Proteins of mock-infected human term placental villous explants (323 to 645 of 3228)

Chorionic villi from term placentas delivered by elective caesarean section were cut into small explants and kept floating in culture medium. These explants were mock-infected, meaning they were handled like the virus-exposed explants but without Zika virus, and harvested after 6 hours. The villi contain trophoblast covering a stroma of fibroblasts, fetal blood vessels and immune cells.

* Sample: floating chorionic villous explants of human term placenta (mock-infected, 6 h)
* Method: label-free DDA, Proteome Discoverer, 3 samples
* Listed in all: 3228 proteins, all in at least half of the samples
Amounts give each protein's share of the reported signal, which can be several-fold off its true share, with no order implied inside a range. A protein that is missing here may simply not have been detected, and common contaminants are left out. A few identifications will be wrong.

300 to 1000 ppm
gene_name	protein_name
ACLY	ATP-citrate synthase
ACTA2	Actin, aortic smooth muscle
ACTR3	Actin-related protein 3
AHSG	Alpha-2-HS-glycoprotein
ALDH7A1	Alpha-aminoadipic semialdehyde dehydrogenase
ALPP	Alkaline phosphatase, placental type
ANXA11	Annexin A11
AP2B1	AP-2 complex subunit beta
ATP2A2	Sarcoplasmic/endoplasmic reticulum calcium ATPase 2
ATP5PO	ATP synthase peripheral stalk subunit OSCP, mitochondrial
CAPZA1	F-actin-capping protein subunit alpha-1
CKMT1A	Creatine kinase U-type, mitochondrial
COPA	Coatomer subunit alpha
COX5B	Cytochrome c oxidase subunit 5B, mitochondrial
CSRP1	Cysteine and glycine-rich protein 1
CYB5R3	NADH-cytochrome b5 reductase 3
DDX3X	ATP-dependent RNA helicase DDX3X
DUSP3	Dual specificity protein phosphatase 3
EMILIN1	EMILIN-1
EPB41L3	Band 4.1-like protein 3
FH	Fumarate hydratase, mitochondrial
H2AZ2	Histone H2A.V
HSD17B10	3-hydroxyacyl-CoA dehydrogenase type-2
HYOU1	Hypoxia up-regulated protein 1
ILK	Scaffold protein ILK
IQGAP2	Ras GTPase-activating-like protein IQGAP2
ITGA1	Integrin alpha-1
KCTD12	BTB/POZ domain-containing protein KCTD12
LDHA	L-lactate dehydrogenase A chain
LMAN1	Protein ERGIC-53
LRP1	Prolow-density lipoprotein receptor-related protein 1
OGN	Mimecan
PDCD6IP	Programmed cell death 6-interacting protein
PHB2	Prohibitin-2
RAB11B	Ras-related protein Rab-11B
RAB7A	Ras-related protein Rab-7a
RAC1	Ras-related C3 botulinum toxin substrate 1
RAP1B	Ras-related protein Rap-1b
RHOA	Transforming protein RhoA
RPL13	Large ribosomal subunit protein eL13
RPL18	Large ribosomal subunit protein eL18
RPL19	Large ribosomal subunit protein eL19
RPL26	Large ribosomal subunit protein uL24
RPL28	Large ribosomal subunit protein eL28
RPL5	Large ribosomal subunit protein uL18
RPL7	Large ribosomal subunit protein uL30
RPLP0	Large ribosomal subunit protein uL10
RPS12	Small ribosomal subunit protein eS12
RPS5	Small ribosomal subunit protein uS7
RPSA	Small ribosomal subunit protein uS2
SEC31A	Protein transport protein Sec31A
SLC25A5	ADP/ATP translocase 2
SRSF1	Serine/arginine-rich splicing factor 1
SRSF3	Serine/arginine-rich splicing factor 3
TECR	Very-long-chain enoyl-CoA reductase
TNS1	Tensin-1
TPM3	Tropomyosin alpha-3 chain
TUBB4B	Tubulin beta-4B chain
XRCC5	X-ray repair cross-complementing protein 5

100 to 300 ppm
gene	protein
ABHD11	sn-1-specific diacylglycerol lipase ABHD11
ACAA2	3-ketoacyl-CoA thiolase, mitochondrial
ACAT1	Acetyl-CoA acetyltransferase, mitochondrial
ACSL3	Fatty acid CoA ligase Acsl3
ACSS1	Acetyl-coenzyme A synthetase 2-like, mitochondrial
ACTR1A	Alpha-centractin
ACTR2	Actin-related protein 2
AK2	Adenylate kinase 2, mitochondrial
AK3	GTP:AMP phosphotransferase AK3, mitochondrial
ALDH4A1	Delta-1-pyrroline-5-carboxylate dehydrogenase, mitochondrial
ALDH9A1	4-trimethylaminobutyraldehyde dehydrogenase
ANK1	Ankyrin-1
ANP32A	Acidic leucine-rich nuclear phosphoprotein 32 family member A
ANPEP	Aminopeptidase N
ANXA3	Annexin A3
ANXA7	Annexin A7
AP2A2	AP-2 complex subunit alpha-2
AP2M1	AP-2 complex subunit mu
APOA1	Apolipoprotein A-I
APOC3	Apolipoprotein C-III
APOE	Apolipoprotein E
ARCN1	Coatomer subunit delta
ARHGDIA	Rho GDP-dissociation inhibitor 1
ARL6IP5	PRA1 family protein 3
ARPC1B	Actin-related protein 2/3 complex subunit 1B
ARPC2	Actin-related protein 2/3 complex subunit 2
ATP5F1C	ATP synthase F(1) complex subunit gamma, mitochondrial
ATP5F1D	ATP synthase F(1) complex subunit delta, mitochondrial
ATP5PB	ATP synthase peripheral stalk subunit b, mitochondrial
BASP1	Brain acid soluble protein 1
BCAM	Basal cell adhesion molecule
BPGM	Bisphosphoglycerate mutase
BSG	Basigin
BUB3	Mitotic checkpoint protein BUB3
CA1	Carbonic anhydrase 1
CALU	Calumenin
CAV1	Caveolin-1
CCAR2	Cell cycle and apoptosis regulator protein 2
CCT4	T-complex protein 1 subunit delta
CCT6A	T-complex protein 1 subunit zeta
CCT7	T-complex protein 1 subunit eta
CCT8	T-complex protein 1 subunit theta
CD59	CD59 glycoprotein
CHCHD3	MICOS complex subunit MIC19
CLTA	Clathrin light chain A
CNN3	Calponin-3
COBLL1	Cordon-bleu protein-like 1
COL18A1	Collagen alpha-1(XVIII) chain
COPB1	Coatomer subunit beta
COPB2	Coatomer subunit beta'
COPG1	Coatomer subunit gamma-1
CORO1A	Coronin-1A
CORO1C	Coronin-1C
COX6C	Cytochrome c oxidase subunit 6C
CPT2	Carnitine O-palmitoyltransferase 2, mitochondrial
CRIP2	Cysteine-rich protein 2
CS	Citrate synthase, mitochondrial
CSRP2	Cysteine and glycine-rich protein 2
CTSD	Cathepsin D
CTTN	Src substrate cortactin
DAB2	Disabled homolog 2
DBNL	Drebrin-like protein
DDX1	ATP-dependent RNA helicase DDX1
DDX39B	Spliceosome RNA helicase DDX39B
DECR1	2,4-dienoyl-CoA reductase [(3E)-enoyl-CoA-producing], mitochondrial
DHX15	ATP-dependent RNA helicase DHX15
DLAT	Dihydrolipoyllysine-residue acetyltransferase component of pyruvate dehydrogenase complex, mitochondrial
DLST	Dihydrolipoyllysine-residue succinyltransferase component of 2-oxoglutarate dehydrogenase complex, mitochondrial
ECHS1	Enoyl-CoA hydratase, mitochondrial
EEF1D	Elongation factor 1-delta
EEF1G	Elongation factor 1-gamma
EFEMP1	EGF-containing fibulin-like extracellular matrix protein 1
EIF3A	Eukaryotic translation initiation factor 3 subunit A
EIF3C	Eukaryotic translation initiation factor 3 subunit C
EIF4G1	Eukaryotic translation initiation factor 4 gamma 1
EIF5A	Eukaryotic translation initiation factor 5A-1
EPB41L2	Band 4.1-like protein 2
ERH	Enhancer of rudimentary homolog
ERLIN2	Erlin-2
ERP44	Endoplasmic reticulum resident protein 44
ETFB	Electron transfer flavoprotein subunit beta
FASN	Fatty acid synthase
FBLN1	Fibulin-1
FCGR2B	Low affinity immunoglobulin gamma Fc region receptor II-b
FDX1	Adrenodoxin, mitochondrial
FERMT2	Fermitin family homolog 2
FKBP10	Peptidyl-prolyl cis-trans isomerase FKBP10
GATD3B	Glutamine amidotransferase-like class 1 domain-containing protein 3B, mitochondrial
GLO1	Lactoylglutathione lyase
GNG12	Guanine nucleotide-binding protein G(I)/G(S)/G(O) subunit gamma-12
GPI	Glucose-6-phosphate isomerase
GSTK1	Glutathione S-transferase kappa 1
GSTO1	Glutathione S-transferase omega-1
GSTP1	Glutathione S-transferase P
H1-10	Histone H1.10
H2AC21	Histone H2A type 2-B
HDLBP	Vigilin
HIBADH	3-hydroxyisobutyrate dehydrogenase, mitochondrial
HK1	Hexokinase-1
HMGA1	High mobility group protein HMG-I/HMG-Y
HMGB2	High mobility group protein B2
HMGB3	High mobility group protein B3
HNRNPA0	Heterogeneous nuclear ribonucleoprotein A0
HNRNPH3	Heterogeneous nuclear ribonucleoprotein H3
HSPA4	Heat shock 70 kDa protein 4
IDH1	Isocitrate dehydrogenase [NADP] cytoplasmic
IDH3A	Isocitrate dehydrogenase [NAD] subunit alpha, mitochondrial
IGHG1	Immunoglobulin heavy constant gamma 1
ILF3	Interleukin enhancer-binding factor 3
ITGA5	Integrin alpha-5
ITGAV	Integrin alpha-V
KIF5B	Kinesin-1 heavy chain
KPNB1	Importin subunit beta-1
KTN1	Kinectin
LAP3	Cytosol aminopeptidase
LIMS1	LIM and senescent cell antigen-like-containing domain protein 1
LMAN2	Vesicular integral-membrane protein VIP36
LNPEP	Leucyl-cystinyl aminopeptidase
LONP1	Lon protease homolog, mitochondrial
LPP	Lipoma-preferred partner
LRPPRC	Leucine-rich PPR motif-containing protein, mitochondrial
LRRC59	Leucine-rich repeat-containing protein 59
LUC7L2	Putative RNA-binding protein Luc7-like 2
MAP4	Microtubule-associated protein 4
MCAM	Cell surface glycoprotein MUC18
MDH1	Malate dehydrogenase, cytoplasmic
MEAK7	MTOR-associated protein MEAK7
MFAP5	Microfibrillar-associated protein 5
MGST3	Glutathione S-transferase 3, mitochondrial
MMRN2	Multimerin-2
MT-CO2	Cytochrome c oxidase subunit 2
MYLK	Myosin light chain kinase, smooth muscle
MYO1B	Unconventional myosin-Ib
NCEH1	Neutral cholesterol ester hydrolase 1
NDUFS1	NADH-ubiquinone oxidoreductase 75 kDa subunit, mitochondrial
NIBAN2	Protein Niban 2
NUP93	Nuclear pore complex protein Nup93
NUP98	Nuclear pore complex protein Nup98-Nup96
PA2G4	Proliferation-associated protein 2G4
PAGE4	P antigen family member 4
PALLD	Palladin
PALM2AKAP2	PALM2-AKAP2 fusion protein
PARK7	Parkinson disease protein 7
PARP1	Poly [ADP-ribose] polymerase 1
PDHA1	Pyruvate dehydrogenase E1 component subunit alpha, somatic form, mitochondrial
PDHB	Pyruvate dehydrogenase E1 component subunit beta, mitochondrial
PDLIM1	PDZ and LIM domain protein 1
PDLIM5	PDZ and LIM domain protein 5
PDLIM7	PDZ and LIM domain protein 7
PFKL	ATP-dependent 6-phosphofructokinase, liver type
PGRMC2	Membrane-associated progesterone receptor component 2
PI4KA	Phosphatidylinositol 4-kinase alpha
PICALM	Phosphatidylinositol-binding clathrin assembly protein
PKP2	Plakophilin-2
PKP3	Plakophilin-3
PLG	Plasminogen
PLS3	Plastin-3
PPP1CA	Serine/threonine-protein phosphatase PP1-alpha catalytic subunit
PPP1R12A	Protein phosphatase 1 regulatory subunit 12A
PPP2R1A	Serine/threonine-protein phosphatase 2A 65 kDa regulatory subunit A alpha isoform
PRDX5	Peroxiredoxin-5, mitochondrial
PRDX6	Peroxiredoxin-6
PRPF19	Pre-mRNA-processing factor 19
PRPF8	Pre-mRNA-processing-splicing factor 8
PSG1	Pregnancy-specific beta-1-glycoprotein 1
PSG3	Pregnancy-specific beta-1-glycoprotein 3
PSMC4	26S proteasome regulatory subunit 6B
PSMC5	26S proteasome regulatory subunit 8
PSMD2	26S proteasome non-ATPase regulatory subunit 2
RAB14	Ras-related protein Rab-14
RAB1B	Ras-related protein Rab-1B
RAB2A	Ras-related protein Rab-2A
RACK1	Small ribosomal subunit protein RACK1
RAI14	Ankycorbin
RANBP1	Ran-specific GTPase-activating protein
RANBP2	E3 SUMO-protein ligase RanBP2
RBM14	RNA-binding protein 14
RBMX	RNA-binding motif protein, X chromosome
RCN1	Reticulocalbin-1
RHOC	Rho-related GTP-binding protein RhoC
RNH1	Ribonuclease inhibitor
RPL10A	Large ribosomal subunit protein uL1
RPL11	Large ribosomal subunit protein uL5
RPL12	Large ribosomal subunit protein uL11
RPL14	Large ribosomal subunit protein eL14
RPL17	Large ribosomal subunit protein uL22
RPL18A	Large ribosomal subunit protein eL20
RPL21	Large ribosomal subunit protein eL21
RPL22	Large ribosomal subunit protein eL22
RPL23	Large ribosomal subunit protein uL14
RPL23A	Large ribosomal subunit protein uL23
RPL24	Large ribosomal subunit protein eL24
RPL27	Large ribosomal subunit protein eL27
RPL27A	Large ribosomal subunit protein uL15
RPL30	Large ribosomal subunit protein eL30
RPL32	Large ribosomal subunit protein eL32
RPL34	Large ribosomal subunit protein eL34
RPL35A	Large ribosomal subunit protein eL33
RPL9	Large ribosomal subunit protein uL6
RPS13	Small ribosomal subunit protein uS15
RPS14	Small ribosomal subunit protein uS11
RPS15A	Small ribosomal subunit protein uS8
RPS16	Small ribosomal subunit protein uS9
RPS18	Small ribosomal subunit protein uS13
RPS19	Small ribosomal subunit protein eS19
RPS26	Small ribosomal subunit protein eS26
RPS27	Small ribosomal subunit protein eS27
RPS7	Small ribosomal subunit protein eS7
RPS8	Small ribosomal subunit protein eS8
RTCB	RNA-splicing ligase RtcB homolog
S100A10	Protein S100-A10
S100A4	Protein S100-A4
S100A6	Protein S100-A6
SAR1A	Small COPII coat GTPase SAR1A
SBSPON	Somatomedin-B and thrombospondin type-1 domain-containing protein
SCRIB	Protein scribble homolog
SDHA	Succinate dehydrogenase [ubiquinone] flavoprotein subunit, mitochondrial
SEC61A1	Protein transport protein Sec61 subunit alpha isoform 1
SERBP1	SERPINE1 mRNA-binding protein 1
SERPINB2	Plasminogen activator inhibitor 2
SERPINB9	Serpin B9
SET	Protein SET
SF3B3	Splicing factor 3B subunit 3
SFXN1	Sideroflexin-1
SLC25A1	Tricarboxylate transport protein, mitochondrial
SLC25A11	Mitochondrial 2-oxoglutarate/malate carrier protein
SLC35A4	SLC35A4 upstream open reading frame protein
SMC1A	Structural maintenance of chromosomes protein 1A
SNRNP200	U5 small nuclear ribonucleoprotein 200 kDa helicase
SNRNP70	U1 small nuclear ribonucleoprotein 70 kDa
SNRPB	Small nuclear ribonucleoprotein-associated proteins B and B'
SNX6	Sorting nexin-6
SOD2	Superoxide dismutase [Mn], mitochondrial
SPCS2	Signal peptidase complex subunit 2
SPTA1	Spectrin alpha chain, erythrocytic 1
SRSF4	Serine/arginine-rich splicing factor 4
SRSF7	Serine/arginine-rich splicing factor 7
STT3A	Dolichyl-diphosphooligosaccharide--protein glycosyltransferase subunit STT3A
STT3B	Dolichyl-diphosphooligosaccharide--protein glycosyltransferase subunit STT3B
SUCLG2	Succinate--CoA ligase [GDP-forming] subunit beta, mitochondrial
TALDO1	Transaldolase
TARDBP	TAR DNA-binding protein 43
TCP1	T-complex protein 1 subunit alpha
THBS1	Thrombospondin-1
THRAP3	Thyroid hormone receptor-associated protein 3
TJP1	Tight junction protein 1
TMED10	Transmembrane emp24 domain-containing protein 10
TMEM43	Transmembrane protein 43
TMOD3	Tropomodulin-3
TOP1	DNA topoisomerase 1
TPPP3	Tubulin polymerization-promoting protein family member 3
TUBA4A	Tubulin alpha-4A chain
U2AF2	Splicing factor U2AF 65 kDa subunit
UGGT1	UDP-glucose:glycoprotein glucosyltransferase 1
UGP2	UTP--glucose-1-phosphate uridylyltransferase
UQCRC2	Cytochrome b-c1 complex subunit 2, mitochondrial
UQCRFS1	Cytochrome b-c1 complex subunit Rieske, mitochondrial
VAPA	Vesicle-associated membrane protein-associated protein A
VAT1	Synaptic vesicle membrane protein VAT-1 homolog
VCAN	Versican core protein
VDAC1	Non-selective voltage-gated ion channel VDAC1
VPS35	Vacuolar protein sorting-associated protein 35
YWHAB	14-3-3 protein beta/alpha
YWHAE	14-3-3 protein epsilon